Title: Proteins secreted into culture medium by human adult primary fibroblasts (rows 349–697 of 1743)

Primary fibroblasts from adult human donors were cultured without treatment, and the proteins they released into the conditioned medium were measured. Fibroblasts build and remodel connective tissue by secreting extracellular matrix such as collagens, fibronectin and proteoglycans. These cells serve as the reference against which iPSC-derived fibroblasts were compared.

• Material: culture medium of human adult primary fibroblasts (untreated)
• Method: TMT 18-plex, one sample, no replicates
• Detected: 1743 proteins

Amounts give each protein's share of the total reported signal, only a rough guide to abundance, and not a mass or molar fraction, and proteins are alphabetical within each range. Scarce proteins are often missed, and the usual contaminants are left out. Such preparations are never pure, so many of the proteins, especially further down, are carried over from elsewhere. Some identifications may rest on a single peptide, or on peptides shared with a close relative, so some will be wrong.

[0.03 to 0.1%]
gene,annotated in
ACO1,cytoplasm and cytosol
ACTB,cytoplasm and cytoskeleton
ACTC1,cytoplasm and cytoskeleton
AK1,cytoplasm
ALCAM,cell membrane and cell projection
ANXA1,nucleus and cytoplasm
APEH,cytoplasm
APEX1,nucleus and nucleolus
ATP5F1B,mitochondrion
CANT1,endoplasmic reticulum and Golgi
CAPN2,cytoplasm and cell membrane
CAPNS1,cytoplasm and cell membrane
CCN1,secreted
CCT6A,cytoplasm
CCT8,cytoplasm and cytoskeleton
CD44,cell membrane and cell projection
CD59,cell membrane and secreted
CFB,secreted and cell surface
CLU,secreted and cytoplasm
COL16A1,secreted and extracellular space
COPA,cytoplasm and Golgi
CORO1B,cytoplasm and cytoskeleton
CPPED1,cytoplasm
CRK,cytoplasm and cell membrane
CZIB,
DBN1,cytoplasm and cell projection
DDAH1,
DDX39B,nucleus and cytoplasm
DMKN,secreted
EEF1D,nucleus
EEF1G,
EIF4G1,cytoplasm and nucleus
EMILIN2,secreted and extracellular space
ENAH,cytoplasm and cytoskeleton
ENOPH1,cytoplasm and nucleus
FAM114A1,cytoplasm
FASN,cytoplasm and melanosome
FDPS,cytoplasm
FHL1,cytoplasm and nucleus
FKBP1A,cytoplasm and cytosol
FKBP7,endoplasmic reticulum
FRAS1,cell membrane
GAA,lysosome
GARS1,cytoplasm and cell projection
GAS6,secreted
GMFB,
GNS,lysosome
GOT2,mitochondrion and cell membrane
GSR,mitochondrion and cytoplasm
GSS,
HNRNPH1,nucleus and nucleoplasm
HNRNPL,nucleus and nucleoplasm
HSPA13,microsome and endoplasmic reticulum
HSPA9,mitochondrion and nucleus
HSPD1,mitochondrion
IGFBP5,secreted and cytoplasm
ILF3,nucleus and nucleolus
IMPA1,cytoplasm
INHBA,secreted
ISLR,secreted
ITGA3,cell membrane and cell projection
KPNB1,cytoplasm and nucleus
KRT8,cytoplasm and nucleus
LMAN1,endoplasmic reticulum and Golgi
LMCD1,cytoplasm and nucleus
LMNB2,nucleus
LOXL1,secreted and extracellular space
MACF1,cytoplasm and cytoskeleton
MAMDC2,secreted and extracellular space
MAP1A,cytoplasm and cytoskeleton
MAPRE1,cytoplasm and cytoskeleton
MIF,secreted and cytoplasm
MT2A,
MYL12B,
NCL,nucleus and nucleolus
NLN,mitochondrion and cytoplasm
NME2,cytoplasm and cell projection
NNMT,cytoplasm
NOTCH2,cell membrane and nucleus
NPM1,nucleus and nucleolus
NT5E,cell membrane
OGN,secreted and extracellular space
OLA1,cytoplasm and nucleus
P3H1,endoplasmic reticulum and secreted
PDLIM5,postsynaptic density and presynapse
PEPD,
PLAU,secreted
PNP,cytoplasm
PPA2,mitochondrion
PRDX2,cytoplasm
PRDX3,mitochondrion and cytoplasm
PRDX4,cytoplasm and endoplasmic reticulum
PRDX5,mitochondrion and cytoplasm
PSMA1,cytoplasm and nucleus
PSMA2,cytoplasm and nucleus
PSMA5,cytoplasm and nucleus
PTGR1,cytoplasm
PTPRK,cell junction and adherens junction
ROBO1,cell membrane and cell projection
RPE,
SERPINB9,cytoplasm
SERPINE2,secreted and extracellular space
SLC16A1,cell membrane and basolateral cell membrane
SNCA,cytoplasm and membrane
SOD2,mitochondrion
sp[8],
SRPX2,secreted and cytoplasm
STMN1,cytoplasm and cytoskeleton
STRAP,cytoplasm and nucleus
TATDN1,nucleus
TBCA,cytoplasm and cytoskeleton
TPD52L2,
TPP1,lysosome and melanosome
TWSG1,secreted
UBA1,cytoplasm and mitochondrion
UBE2L3,nucleus and cytoplasm
UGGT1,endoplasmic reticulum
VCAM1,cell membrane and secreted
VCP,cytoplasm and cytosol
VPS29,cytoplasm and membrane
ZYX,cytoplasm and cytoskeleton

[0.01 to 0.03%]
symbol,annotated in
AAMDC,cytoplasm
AARS1,cytoplasm and nucleus
ADAM17,cell membrane
AGL,cytoplasm
AGT,secreted
AHCY,cytoplasm and melanosome
ANGPT1,secreted
AP2A1,cell membrane and membrane
APLP2,cell membrane and nucleus
ARL3,Golgi and cytoplasm
ARPC1B,cytoplasm and cytoskeleton
ARPC2,cytoplasm and cytoskeleton
ATP1A1,cell membrane and basolateral cell membrane
AXL,cell membrane
AZGP1,secreted
B4GALT1,Golgi and cell membrane
B4GAT1,Golgi
BASP1,cell membrane and cell projection
BLMH,cytoplasm and cytoplasmic granule
BRD9,nucleus
BSG,melanosome and cell membrane
C1QBP,mitochondrion and nucleus
CA12,membrane and cell membrane
CANX,endoplasmic reticulum and mitochondrion
CAPN1,cytoplasm and cell membrane
CAPRIN1,cytoplasm and cytoplasmic ribonucleoprotein granule
CAPZA1,cytoplasm and cytoskeleton
CAPZA2,
CAST,
CBR1,cytoplasm
CCT3,cytoplasm
CCT4,cytoplasm and melanosome
CCT7,cytoplasm
CD63,cell membrane and lysosome
CD9,cell membrane and membrane
CDV3,cytoplasm
CKAP4,endoplasmic reticulum and cell membrane
CKAP5,cytoplasm and cytoskeleton
CKB,cytoplasm and cytosol
CLIC1,nucleus and cytoplasm
CLN5,lysosome and membrane
CMBL,cytoplasm and cytosol
CNDP2,cytoplasm
COL8A2,secreted and extracellular space
COMP,secreted and extracellular space
CRYZL1,early endosome
CSTB,cytoplasm and nucleus
CTSA,lysosome
CXCL5,secreted
CYCS,mitochondrion
DCTN2,cytoplasm and cytoskeleton
DDX1,nucleus and cytoplasm
DNASE2,lysosome
DPYSL3,cytoplasm and cell projection
DSTN,
EEA1,cytoplasm and early endosome membrane
EFEMP2,secreted and extracellular space
EFNA5,cell membrane and membrane
EIF3B,cytoplasm and stress granule
EIF3L,cytoplasm
EIF5A,cytoplasm and nucleus
ELOB,nucleus
EMILIN1,secreted and extracellular space
EPB41L2,cytoplasm and cytoskeleton
ETF1,cytoplasm
EXT1,Golgi and endoplasmic reticulum
F10,secreted
FABP5,cytoplasm and nucleus
FAM20C,Golgi and secreted
FBLN7,secreted and extracellular space
FH,mitochondrion and cytoplasm
FKBP3,nucleus
FKBP9,endoplasmic reticulum
FSTL3,secreted and nucleus
FTH1,cytoplasm and lysosome
FTL,cytoplasmic vesicle and autophagosome
FXR1,cytoplasm and cytoplasmic ribonucleoprotein granule
GALNT10,Golgi
GALNT5,Golgi
GASK1B,Golgi
GBP1,cytoplasmic vesicle membrane and Golgi
GDI1,cytoplasm and Golgi
GLO1,
GLRX3,cytoplasm and cytosol
GNPNAT1,Golgi and endosome membrane
GOT1,cytoplasm
GPS1,cytoplasm and nucleus
GRB2,nucleus and cytoplasm
GREM1,secreted
GRPEL1,mitochondrion
GSTM2,cytoplasm
GSTT1,cytoplasm
H3C1,nucleus and chromosome
HDGF,nucleus and cytoplasm
HDLBP,cytoplasm and nucleus
HEBP2,cytoplasm and mitochondrion
HK1,mitochondrion and cytoplasm
HNRNPA1,nucleus and cytoplasm
HNRNPK,cytoplasm and nucleus
HSPA1B,cytoplasm and cytoskeleton
HSPB1,cytoplasm and nucleus
HTRA3,secreted
IDI1,peroxisome
IL6ST,cell membrane and secreted
ILF2,nucleus and nucleolus
ITGAV,cell membrane and cell junction
JPT2,cytoplasm and nucleus
KITLG,cell membrane and cytoplasm
KRT18,nucleus and cytoplasm
LAMP1,lysosome and endosome membrane
LAP3,cytoplasm
LARP1,cytoplasm and cytoplasmic granule
LIPA,lysosome
LMNB1,nucleus
LOX,secreted and extracellular space
MAGED2,
MAN2A1,Golgi
MAN2B1,lysosome
MAT2A,
ME1,cytoplasm
MEGF8,membrane
MME,cell membrane
MMP9,secreted and extracellular space
MTAP,cytoplasm and nucleus
MVP,cytoplasm and nucleus
MXRA8,cell membrane and cell junction
MYO1F,
MYOF,cell membrane and nucleus
NAXE,mitochondrion and secreted
NDST1,Golgi
NIPSNAP3A,cytoplasm and cytosol
NME1,cytoplasm and nucleus
NSFL1C,nucleus and Golgi
NTM,cell membrane
NUTF2,cytoplasm and cytosol
OTUB1,cytoplasm
PA2G4,cytoplasm and nucleus
PCDH18,cell membrane
PCMT1,cytoplasm and cytosol
PCSK9,cytoplasm and secreted
PDCD5,
PDIA6,endoplasmic reticulum and cell membrane
PDLIM1,cytoplasm and cytoskeleton
PFAS,cytoplasm
PFDN4,nucleus and cytoplasm
PGLS,cytoplasm
PIK3IP1,cell membrane
PIR,nucleus and cytoplasm
PLBD2,lysosome
POLR1C,nucleus and nucleolus
PPA1,cytoplasm
PPP1R12A,cytoplasm and cytoskeleton
PPP5C,nucleus and cytoplasm
PPT1,lysosome and secreted
PRRC1,Golgi and cytoplasm
PSG5,secreted
PSMA3,cytoplasm and nucleus
PSMA7,cytoplasm and nucleus
PSMB1,cytoplasm and nucleus
PSMB5,cytoplasm and nucleus
PSMB7,cytoplasm and nucleus
PSMD2,
PSMD9,
PTBP1,nucleus
PTPA,cytoplasm and nucleus
PYGL,cytoplasm and cytosol
RAD23B,nucleus and cytoplasm
RAN,nucleus and cytoplasm
RANBP1,
RARS1,cytoplasm and cytosol
RBBP4,nucleus and chromosome
RCN2,endoplasmic reticulum
RCN3,endoplasmic reticulum
RDX,cell membrane and cytoplasm
RGMB,cell membrane and membrane raft
RNASE4,secreted
RNASET2,secreted and lysosome
RNPEP,secreted
RPL10A,cytoplasm
RPS16,cytoplasm and nucleus
RPS28,cytoplasm and cytosol
RSU1,
S100A10,
S100A13,cytoplasm and secreted
S100A4,secreted and nucleus
SCP2,peroxisome and cytoplasm
SCRN1,cytoplasm
SDCBP,cell junction and focal adhesion
SELENBP1,nucleus and cytoplasm
SEMA3C,secreted
SERPINA5,secreted and extracellular space
SERPINB2,cytoplasm and secreted
SERPINB7,cytoplasm
SH3BGRL,cytoplasm and cytosol
SKP1,
SLIT3,secreted
SMARCA1,nucleus and chromosome
SPOCK1,secreted and extracellular space
sp[17],
sp[19],
STC1,secreted
STC2,secreted
SUGT1,cytoplasm and nucleus
TALDO1,nucleus and cytoplasm
TBC1D23,Golgi and cytoplasmic vesicle
TBCB,cytoplasm and cytoskeleton
TBL1XR1,nucleus
TCP1,cytoplasm and cytosol
TGFB2,secreted and extracellular space
THUMPD1,
TMOD2,cytoplasm and cytoskeleton
TNFRSF12A,membrane
TPM1,cytoplasm and cytoskeleton
TPM2,cytoplasm and cytoskeleton
TUBB,cytoplasm and cytoskeleton
TXN,nucleus and cytoplasm
UAP1,cytoplasm and cytosol
UBE2D2,
UBE2N,nucleus and cytoplasm
UBR4,cytoplasm and cytoskeleton
UFM1,nucleus and cytoplasm
VAPA,endoplasmic reticulum and cell membrane
VIT,secreted and extracellular space
WARS1,cytoplasm
XRCC5,nucleus and nucleolus
YWHAB,cytoplasm and melanosome
YWHAG,cytoplasm and cytosol
YWHAQ,cytoplasm